Phosphoenolpyruvate carboxykinase (GTP) (PCK2) in Oryctolagus cuniculus

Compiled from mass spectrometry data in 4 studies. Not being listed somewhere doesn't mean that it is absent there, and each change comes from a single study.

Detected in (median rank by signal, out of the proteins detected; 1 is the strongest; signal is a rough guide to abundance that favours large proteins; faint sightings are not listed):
liver  rank 28 of 800 (3 studies, 17 to 65)
liver (Oryctolagus cuniculus with Rabbit haemorrhagic disease virus)  rank 68 of 1200 (1 study)
heart left ventricle  rank 1100 of 4300 (1 study)